LAMTOR5 – Ragulator complex protein LAMTOR5, Bos taurus [Q3SZ68]

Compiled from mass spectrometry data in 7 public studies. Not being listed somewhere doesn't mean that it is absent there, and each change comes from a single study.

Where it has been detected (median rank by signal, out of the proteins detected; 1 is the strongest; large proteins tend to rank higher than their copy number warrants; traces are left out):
embryo: #220 of 1700 (1 study)
8-12 cell embryo: #230 of 1600 (1 study)
4-6 cell embryo: #240 of 1600 (1 study)
blastocyst: #980 of 2000 (1 study)
arcuate nucleus: #1600 of 4300 (1 study)
anterior pituitary: #1700 of 3800 (1 study)
granulosa cells: #2000 of 4100 (1 study)
rumen epithelium: #1800 of 3000 (1 study)

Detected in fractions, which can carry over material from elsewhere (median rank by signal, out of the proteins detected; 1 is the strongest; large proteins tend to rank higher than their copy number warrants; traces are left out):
rod outer segments, membranes: #690 of 2900 (1 study)

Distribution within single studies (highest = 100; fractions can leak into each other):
4-6 cell embryo 100, 8-12 cell embryo 98, blastocyst 29

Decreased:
blastocyst vs 8-12 cell stage — pools of 4 in vivo-developed embryos from Holstein donor cows — 3× (n=4)